CE 19:0

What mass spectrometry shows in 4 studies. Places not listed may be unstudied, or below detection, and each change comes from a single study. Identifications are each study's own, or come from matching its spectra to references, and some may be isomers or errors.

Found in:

* ear skin (Mus musculus) [2 studies]
* prostate (Homo sapiens) [1 study]
* liver (Mus musculus) [1 study]
* feces (Mus musculus) [1 study]

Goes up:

* specific-pathogen-free microbiota vs germ-free, in feces of adult C57BL/6 mice: 2.3× (n=6)

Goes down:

* Spade vs wild type at 10 weeks, in ear skin of mice at 10 weeks of age: 9.2× (n=3)